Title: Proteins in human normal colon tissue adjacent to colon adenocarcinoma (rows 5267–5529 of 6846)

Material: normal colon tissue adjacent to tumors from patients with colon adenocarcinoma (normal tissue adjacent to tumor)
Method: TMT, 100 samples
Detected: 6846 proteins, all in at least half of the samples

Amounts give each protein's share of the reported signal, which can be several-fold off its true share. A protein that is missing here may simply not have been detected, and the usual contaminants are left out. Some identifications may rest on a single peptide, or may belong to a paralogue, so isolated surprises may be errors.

rank	gene	description	share (ppm)	seen_in
5267	MCFD2	Multiple coagulation factor deficiency protein 2	8.3	94/100
5268	ARHGEF11	Rho guanine nucleotide exchange factor 11	8.3	100/100
5269	FNBP4	Formin-binding protein 4	8.3	100/100
5270	DNAJB14	DnaJ homolog subfamily B member 14	8.3	76/100
5271	RIOK3	Serine/threonine-protein kinase RIO3	8.3	87/100
5272	CALCOCO1	Calcium-binding and coiled-coil domain-containing protein 1	8.3	95/100
5273	CASC3	Protein CASC3	8.2	94/100
5274	ST3GAL4	CMP-N-acetylneuraminate-beta-galactosamide-alpha-2,3-sialyltransferase 4	8.2	80/100
5275	INTS14	Integrator complex subunit 14	8.2	100/100
5276	URB1	Nucleolar pre-ribosomal-associated protein 1	8.2	87/100
5277	PALD1	Paladin	8.2	85/100
5278	ZFYVE21	Zinc finger FYVE domain-containing protein 21	8.2	87/100
5279	TERF2	Telomeric repeat-binding factor 2	8.2	91/100
5280	PLPP3	Phospholipid phosphatase 3	8.2	95/100
5281	TFAP2E	Transcription factor AP-2-epsilon	8.2	77/100
5282	SNX33	Sorting nexin-33	8.2	95/100
5283	BLOC1S4	Biogenesis of lysosome-related organelles complex 1 subunit 4	8.2	100/100
5284	KANK3	KN motif and ankyrin repeat domain-containing protein 3	8.1	87/100
5285	LRCH1	Leucine-rich repeat and calponin homology domain-containing protein 1	8.1	100/100
5286	LTV1	Protein LTV1 homolog	8.1	100/100
5287	PAFAH2	Platelet-activating factor acetylhydrolase 2, cytoplasmic	8.1	100/100
5288	KHK	Ketohexokinase	8.1	97/100
5289	CCDC186	Coiled-coil domain-containing protein 186	8.1	99/100
5290	DOHH	Deoxyhypusine hydroxylase	8.1	97/100
5291	HEXIM1	Protein HEXIM1	8.1	81/100
5292	DOK3	Docking protein 3	8.1	85/100
5293	PTEN	Phosphatidylinositol 3,4,5-trisphosphate 3-phosphatase and dual-specificity protein phosphatase PTEN	8.1	88/100
5294	MED15	Mediator of RNA polymerase II transcription subunit 15	8.1	87/100
5295	ARL2BP	ADP-ribosylation factor-like protein 2-binding protein	8.1	80/100
5296	INTS7	Integrator complex subunit 7	8.1	93/100
5297	LRWD1	Leucine-rich repeat and WD repeat-containing protein 1	8.1	93/100
5298	LOX	Protein-lysine 6-oxidase	8.1	86/100
5299	SPEG	Striated muscle preferentially expressed protein kinase	8.1	84/100
5300	TMEM192	Transmembrane protein 192	8	89/100
5301	MED24	Mediator of RNA polymerase II transcription subunit 24	8	94/100
5302	ICMT	Protein-S-isoprenylcysteine O-methyltransferase	8	88/100
5303	DNTTIP1	Deoxynucleotidyltransferase terminal-interacting protein 1	8	100/100
5304	COA4	Cytochrome c oxidase assembly factor 4 homolog, mitochondrial	8	100/100
5305	RNF14	E3 ubiquitin-protein ligase RNF14	8	84/100
5306	SEPSECS	O-phosphoseryl-tRNA(Sec) selenium transferase	8	100/100
5307	EPM2AIP1	EPM2A-interacting protein 1	8	86/100
5308	GAN	Gigaxonin	8	100/100
5309	TMEM230	Transmembrane protein 230	8	84/100
5310	GREM2	Gremlin-2	8	87/100
5311	NME7	Nucleoside diphosphate kinase homolog 7	8	100/100
5312	TCF20	Transcription factor 20	8	87/100
5313	RNF5	E3 ubiquitin-protein ligase RNF5	8	90/100
5314	DMAC2	Distal membrane-arm assembly complex protein 2	7.9	100/100
5315	GPALPP1	GPALPP motifs-containing protein 1	7.9	87/100
5316	CCNT1	Cyclin-T1	7.9	93/100
5317	CARD16	Caspase recruitment domain-containing protein 16	7.9	94/100
5318	SIGLEC1	Sialoadhesin	7.9	91/100
5319	USP48	Ubiquitin carboxyl-terminal hydrolase 48	7.9	100/100
5320	NADK	NAD kinase	7.9	100/100
5321	HVCN1	Voltage-gated hydrogen channel 1	7.9	96/100
5322	DUSP12	Dual specificity protein phosphatase 12	7.9	100/100
5323	SNUPN	Snurportin-1	7.9	89/100
5324	GPR15LG	Protein GPR15LG	7.9	76/100
5325	RRM2	Ribonucleoside-diphosphate reductase subunit M2	7.9	100/100
5326	MMRN1	Multimerin-1	7.9	100/100
5327	MIB2	E3 ubiquitin-protein ligase MIB2	7.8	60/100
5328	PHC2	Polyhomeotic-like protein 2	7.8	88/100
5329	FABP6	Gastrotropin	7.8	100/100
5330	ALPL	Alkaline phosphatase, tissue-nonspecific isozyme	7.8	85/100
5331	MORF4L1	Mortality factor 4-like protein 1	7.8	95/100
5332	BLOC1S1	Biogenesis of lysosome-related organelles complex 1 subunit 1	7.8	79/100
5333	GULP1	PTB domain-containing engulfment adapter protein 1	7.8	93/100
5334	SYNJ2	Synaptojanin-2	7.8	100/100
5335	TP53INP2	Tumor protein p53-inducible nuclear protein 2	7.8	86/100
5336	CENPB	Major centromere autoantigen B	7.8	94/100
5337	FARS2	Phenylalanine--tRNA ligase, mitochondrial	7.8	96/100
5338	SMPDL3B	Acid sphingomyelinase-like phosphodiesterase 3b	7.8	84/100
5339	NLE1	Notchless protein homolog 1	7.8	100/100
5340	SYN1	Synapsin-1	7.8	82/100
5341	HDDC3	Guanosine-3',5'-bis(diphosphate) 3'-pyrophosphohydrolase MESH1	7.8	94/100
5342	HSD17B7	3-keto-steroid reductase/17-beta-hydroxysteroid dehydrogenase 7	7.7	100/100
5343	CLP1	Polyribonucleotide 5'-hydroxyl-kinase Clp1	7.7	100/100
5344	TMEM65	Transmembrane protein 65	7.7	100/100
5345	TBC1D24	TBC1 domain family member 24	7.7	93/100
5346	ANKRD17	Ankyrin repeat domain-containing protein 17	7.7	100/100
5347	COQ10B	Coenzyme Q-binding protein COQ10 homolog B, mitochondrial	7.7	74/100
5348	NACC1	Nucleus accumbens-associated protein 1	7.7	100/100
5349	TRIM33	E3 ubiquitin-protein ligase TRIM33	7.7	100/100
5350	DICER1	Endoribonuclease Dicer	7.7	100/100
5351	BCL2L1	Bcl-2-like protein 1	7.7	100/100
5352	CRABP1	Cellular retinoic acid-binding protein 1	7.7	84/100
5353	CD58	Lymphocyte function-associated antigen 3	7.7	87/100
5354	CTDSPL2	CTD small phosphatase-like protein 2	7.7	91/100
5355	QPCT	Glutaminyl-peptide cyclotransferase	7.7	86/100
5356	CHKB	Choline/ethanolamine kinase	7.7	96/100
5357	USP16	Ubiquitin carboxyl-terminal hydrolase 16	7.7	83/100
5358	WASHC2A	WASH complex subunit 2A	7.7	100/100
5359	MPHOSPH6	M-phase phosphoprotein 6	7.7	95/100
5360	PSPH	Phosphoserine phosphatase	7.7	91/100
5361	ACAP1	Arf-GAP with coiled-coil, ANK repeat and PH domain-containing protein 1	7.6	84/100
5362	PTPRJ	Receptor-type tyrosine-protein phosphatase eta	7.6	84/100
5363	NXPE4	NXPE family member 4	7.6	90/100
5364	AKR1C2	Aldo-keto reductase family 1 member C2	7.6	98/100
5365	MMGT1	ER membrane protein complex subunit 5	7.6	88/100
5366	MINPP1	Multiple inositol polyphosphate phosphatase 1	7.6	93/100
5367	GPR107	Protein GPR107	7.6	90/100
5368	COX15	Heme A synthase COX15	7.6	82/100
5369	GTF2H3	General transcription factor IIH subunit 3	7.6	73/100
5370	SMC6	Structural maintenance of chromosomes protein 6	7.6	100/100
5371	NCS1	Neuronal calcium sensor 1	7.6	83/100
5372	MTERF4	Transcription termination factor 4, mitochondrial	7.6	59/100
5373	KYNU	Kynureninase	7.6	84/100
5374	BAZ2A	Bromodomain adjacent to zinc finger domain protein 2A	7.6	97/100
5375	TRIM29	Tripartite motif-containing protein 29	7.6	93/100
5376	DHRS3	Short-chain dehydrogenase/reductase 3	7.6	96/100
5377	TSC22D1	TSC22 domain family protein 1	7.6	90/100
5378	ZFAND1	AN1-type zinc finger protein 1	7.5	93/100
5379	FUT8	Alpha-(1,6)-fucosyltransferase	7.5	94/100
5380	CROT	Peroxisomal carnitine O-octanoyltransferase	7.5	100/100
5381	NCAPG	Condensin complex subunit 3	7.5	93/100
5382	MT-ND4	NADH-ubiquinone oxidoreductase chain 4	7.5	100/100
5383	CEBPB	CCAAT/enhancer-binding protein beta	7.5	92/100
5384	STEEP1	STING ER exit protein	7.5	89/100
5385	RGS19	Regulator of G-protein signaling 19	7.5	100/100
5386	RBCK1	RanBP-type and C3HC4-type zinc finger-containing protein 1	7.5	97/100
5387	PLAUR	Urokinase plasminogen activator surface receptor	7.5	95/100
5388	CAAP1	Caspase activity and apoptosis inhibitor 1	7.5	100/100
5389	ATPAF2	ATP synthase mitochondrial F1 complex assembly factor 2	7.5	100/100
5390	EPN2	Epsin-2	7.5	89/100
5391	ENSG00000167962		7.5	93/100
5392	ENPP1	Ectonucleotide pyrophosphatase/phosphodiesterase family member 1	7.5	64/100
5393	STK25	Serine/threonine-protein kinase 25	7.4	95/100
5394	BRAT1	Integrator complex assembly factor BRAT1	7.4	93/100
5395	RPTOR	Regulatory-associated protein of mTOR	7.4	100/100
5396	RFK	Riboflavin kinase	7.4	89/100
5397	MRM1	rRNA methyltransferase 1, mitochondrial	7.4	96/100
5398	MED1	Mediator of RNA polymerase II transcription subunit 1	7.4	94/100
5399	DCAF12L1	DDB1- and CUL4-associated factor 12-like protein 1	7.4	76/100
5400	MTMR2	Phosphatidylinositol-3,5-bisphosphate 3-phosphatase MTMR2	7.4	100/100
5401	TMED8	Protein TMED8	7.4	90/100
5402	H1-1	Histone H1.1	7.4	95/100
5403	MBP	Myelin basic protein	7.4	100/100
5404	SBNO1	Protein strawberry notch homolog 1	7.4	100/100
5405	LIMCH1	LIM and calponin homology domains-containing protein 1	7.4	97/100
5406	ECHDC2	Enoyl-CoA hydratase domain-containing protein 2, mitochondrial	7.3	81/100
5407	UTP3	Something about silencing protein 10	7.3	100/100
5408	MAMDC2	MAM domain-containing protein 2	7.3	91/100
5409	RPP38	Ribonuclease P protein subunit p38	7.3	85/100
5410	PLEKHG3	Pleckstrin homology domain-containing family G member 3	7.3	96/100
5411	TK2	Thymidine kinase 2, mitochondrial	7.3	100/100
5412	RDH10	Retinol dehydrogenase 10	7.3	100/100
5413	TELO2	Telomere length regulation protein TEL2 homolog	7.3	100/100
5414	DCUN1D5	DCN1-like protein 5	7.3	87/100
5415	GLMN	Glomulin	7.3	84/100
5416	CHUK	Inhibitor of nuclear factor kappa-B kinase subunit alpha	7.3	100/100
5417	KCTD10	BTB/POZ domain-containing adapter for CUL3-mediated RhoA degradation protein 3	7.3	87/100
5418	GNL3L	Guanine nucleotide-binding protein-like 3-like protein	7.3	96/100
5419	KIAA1191	Putative monooxygenase p33MONOX	7.3	85/100
5420	PLAT	Tissue-type plasminogen activator	7.3	88/100
5421	CHD3	Chromodomain-helicase-DNA-binding protein 3	7.3	94/100
5422	RXRB	Retinoic acid receptor RXR-beta	7.2	100/100
5423	TRABD	TraB domain-containing protein	7.2	78/100
5424	MBD3	Methyl-CpG-binding domain protein 3	7.2	81/100
5425	METTL14	N(6)-adenosine-methyltransferase non-catalytic subunit METTL14	7.2	94/100
5426	CD93	Complement component C1q receptor	7.2	90/100
5427	TMEM51	Transmembrane protein 51	7.2	90/100
5428	SELENOO	Protein adenylyltransferase SelO, mitochondrial	7.2	91/100
5429	INTS2	Integrator complex subunit 2	7.2	93/100
5430	TIMM17B	Mitochondrial import inner membrane translocase subunit Tim17-B	7.2	91/100
5431	MIEF1	Mitochondrial dynamics protein MIEF1	7.2	87/100
5432	GUF1	Translation factor GUF1, mitochondrial	7.2	100/100
5433	NSA2	Ribosome biogenesis protein NSA2 homolog	7.2	100/100
5434	MAU2	MAU2 chromatid cohesion factor homolog	7.2	74/100
5435	STARD5	StAR-related lipid transfer protein 5	7.2	100/100
5436	TSPAN14	Tetraspanin-14	7.1	71/100
5437	TPRG1L	Tumor protein p63-regulated gene 1-like protein	7.1	83/100
5438	SMPD3	Sphingomyelin phosphodiesterase 3	7.1	74/100
5439	PLAC9	Placenta-specific protein 9	7.1	73/100
5440	LIMK2	LIM domain kinase 2	7.1	96/100
5441	IFT122	Intraflagellar transport protein 122 homolog	7.1	58/100
5442	PTPRE	Receptor-type tyrosine-protein phosphatase epsilon	7.1	100/100
5443	ABHD6	Monoacylglycerol lipase ABHD6	7.1	93/100
5444	ARIH2	E3 ubiquitin-protein ligase ARIH2	7.1	100/100
5445	DAPK2	Death-associated protein kinase 2	7.1	100/100
5446	AGAP3	Arf-GAP with GTPase, ANK repeat and PH domain-containing protein 3	7.1	90/100
5447	MOSPD2	Motile sperm domain-containing protein 2	7.1	88/100
5448	NUDT15	Nucleotide triphosphate diphosphatase NUDT15	7.1	87/100
5449	TMEM97	Sigma intracellular receptor 2	7.1	76/100
5450	CRACR2A	EF-hand calcium-binding domain-containing protein 4B	7.1	87/100
5451	BRI3	Membrane protein BRI3	7.1	93/100
5452	GRAMD4	GRAM domain-containing protein 4	7.1	96/100
5453	MED22	Mediator of RNA polymerase II transcription subunit 22	7.1	100/100
5454	BRAP	BRCA1-associated protein	7.1	93/100
5455	TRPV2	Transient receptor potential cation channel subfamily V member 2	7.1	95/100
5456	SDHD	Succinate dehydrogenase [ubiquinone] cytochrome b small subunit, mitochondrial	7.1	60/100
5457	ARHGEF5	Rho guanine nucleotide exchange factor 5	7.1	89/100
5458	ZNFX1	NFX1-type zinc finger-containing protein 1	7.1	81/100
5459	TRAPPC10	Trafficking protein particle complex subunit 10	7.1	85/100
5460	SLCO2A1	Solute carrier organic anion transporter family member 2A1	7	80/100
5461	MED20	Mediator of RNA polymerase II transcription subunit 20	7	81/100
5462	SAP30	Histone deacetylase complex subunit SAP30	7	100/100
5463	UBAP1	Ubiquitin-associated protein 1	7	100/100
5464	DUS3L	tRNA-dihydrouridine(47) synthase [NAD(P)(+)]-like	7	100/100
5465	TOX4	TOX high mobility group box family member 4	7	94/100
5466	NEDD1	Protein NEDD1	7	94/100
5467	PHAX	Phosphorylated adapter RNA export protein	7	84/100
5468	TAF6	Transcription initiation factor TFIID subunit 6	7	90/100
5469	TAF7	Transcription initiation factor TFIID subunit 7	7	93/100
5470	VMA22	Vacuolar ATPase assembly protein VMA22	7	86/100
5471	DERPC	Decreased expression in renal and prostate cancer protein	7	78/100
5472	KAT7	Histone acetyltransferase KAT7	7	94/100
5473	CWC27	Spliceosome-associated protein CWC27 homolog	7	94/100
5474	LTN1	E3 ubiquitin-protein ligase listerin	7	95/100
5475	BAZ1A	Bromodomain adjacent to zinc finger domain protein 1A	7	89/100
5476	VCAM1	Vascular cell adhesion protein 1	7	100/100
5477	IQGAP3	Ras GTPase-activating-like protein IQGAP3	7	96/100
5478	ARL2	ADP-ribosylation factor-like protein 2	7	95/100
5479	SYTL4	Synaptotagmin-like protein 4	7	91/100
5480	DAXX	Death domain-associated protein 6	7	84/100
5481	GGACT	Gamma-glutamylaminecyclotransferase	7	100/100
5482	MET	Hepatocyte growth factor receptor	6.9	93/100
5483	SAP130	Histone deacetylase complex subunit SAP130	6.9	90/100
5484	NTHL1	Endonuclease III-like protein 1	6.9	82/100
5485	SYNC	Syncoilin	6.9	84/100
5486	TTC39B	Tetratricopeptide repeat protein 39B	6.9	100/100
5487	YOD1	Ubiquitin thioesterase OTU1	6.9	73/100
5488	ZDHHC5	Palmitoyltransferase ZDHHC5	6.9	81/100
5489	IGLV5-45	Immunoglobulin lambda variable 5-45	6.9	100/100
5490	CCL24	C-C motif chemokine 24	6.9	75/100
5491	FRZB	Secreted frizzled-related protein 3	6.9	81/100
5492	URB2	Unhealthy ribosome biogenesis protein 2 homolog	6.9	94/100
5493	WDR55	WD repeat-containing protein 55	6.9	76/100
5494	ESF1	ESF1 homolog	6.9	87/100
5495	HDAC3	Histone deacetylase 3	6.9	97/100
5496	MGAT2	Alpha-1,6-mannosyl-glycoprotein 2-beta-N-acetylglucosaminyltransferase	6.9	83/100
5497	INTS10	Integrator complex subunit 10	6.8	93/100
5498	KIF13A	Kinesin-like protein KIF13A	6.8	86/100
5499	TSC2	Tuberin	6.8	83/100
5500	GIMAP7	GTPase IMAP family member 7	6.8	92/100
5501	RAVER2	Ribonucleoprotein PTB-binding 2	6.8	72/100
5502	CEP41	Centrosomal protein of 41 kDa	6.8	95/100
5503	MGAT5	Alpha-1,6-mannosylglycoprotein 6-beta-N-acetylglucosaminyltransferase A	6.8	100/100
5504	TBCK	TBC domain-containing protein kinase-like protein	6.8	100/100
5505	ERCC2	General transcription and DNA repair factor IIH helicase subunit XPD	6.8	93/100
5506	CDK18	Cyclin-dependent kinase 18	6.8	68/100
5507	INTS11	Integrator complex subunit 11	6.8	93/100
5508	MUC4	Mucin-4	6.8	87/100
5509	HELLS	Lymphoid-specific helicase	6.8	76/100
5510	PDF	Peptide deformylase, mitochondrial	6.8	92/100
5511	WDR74	WD repeat-containing protein 74	6.8	100/100
5512	SIL1	Nucleotide exchange factor SIL1	6.8	96/100
5513	IMP3	U3 small nucleolar ribonucleoprotein protein IMP3	6.8	87/100
5514	SSBP3	Single-stranded DNA-binding protein 3	6.7	100/100
5515	SERINC3	Serine incorporator 3	6.7	91/100
5516	NT5DC2	5'-nucleotidase domain-containing protein 2	6.7	93/100
5517	GTPBP3	5-taurinomethyluridine-[tRNA] synthase subunit GTPB3, mitochondrial	6.7	88/100
5518	RAPGEF1	Rap guanine nucleotide exchange factor 1	6.7	96/100
5519	RHBDD2	Rhomboid domain-containing protein 2	6.7	100/100
5520	TRIM65	E3 ubiquitin-protein ligase TRIM65	6.7	96/100
5521	RWDD4	RWD domain-containing protein 4	6.7	86/100
5522	USP11	Ubiquitin carboxyl-terminal hydrolase 11	6.7	89/100
5523	RNF113A	E3 ubiquitin-protein ligase RNF113A	6.7	75/100
5524	TLE5	TLE family member 5	6.7	84/100
5525	GDAP1	Ganglioside-induced differentiation-associated protein 1	6.7	100/100
5526	CTRC	Chymotrypsin-C	6.7	89/100
5527	BICD2	Protein bicaudal D homolog 2	6.7	96/100
5528	EP400	E1A-binding protein p400	6.7	100/100
5529	GPCPD1	Glycerophosphocholine phosphodiesterase GPCPD1	6.7	90/100